DUF4136 domain-containing protein (ZMO1641), Zymomonas mobilis

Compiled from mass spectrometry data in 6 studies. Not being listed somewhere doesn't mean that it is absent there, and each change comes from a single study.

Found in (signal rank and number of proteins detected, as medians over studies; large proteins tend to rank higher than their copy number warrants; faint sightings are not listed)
• cultured cells [#870 of 1600 (5 studies, 660 to 960)]

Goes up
• cellobiose-adapted growth vs glucose growth [cell pellets of Zymomonas mobilis ZM4 expressing Caulobacter crescentus glycosyl hydrolase GH3]: 5.2-fold (n=3)
• sucrose-adapted growth vs glucose growth [cell pellets of Zymomonas mobilis ZM4 expressing Caulobacter crescentus glycosyl hydrolase GH3]: 1.7-fold (n=3)
• cellobiose-adapted growth vs glucose growth [extracellular fraction (culture supernatant) of Zymomonas mobilis ZM4 expressing Caulobacter crescentus glycosyl hydrolase GH3]: 8.6-fold (n=3)
• aerobic vs anaerobic growth, rich medium, growth phase [Zymomonas mobilis ZM4 cells grown in rich medium with glucose]: 1.6-fold (n=3)
• aerobic vs anaerobic growth, rich medium, stationary phase [Zymomonas mobilis ZM4 cells grown in rich medium with glucose]: 2.4-fold (n=3)
• 0.15 M isobutanol vs untreated minimal medium [Zymomonas mobilis ZM4 cultures grown anaerobically]: 1.9-fold (n=4)

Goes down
• 50% hydrolysate vs minimal medium [Zymomonas mobilis ZM4 cultures grown anaerobically]: 1.6-fold (n=3)
• 100% hydrolysate vs minimal medium [Zymomonas mobilis ZM4 cultures grown anaerobically]: 1.6-fold (n=3)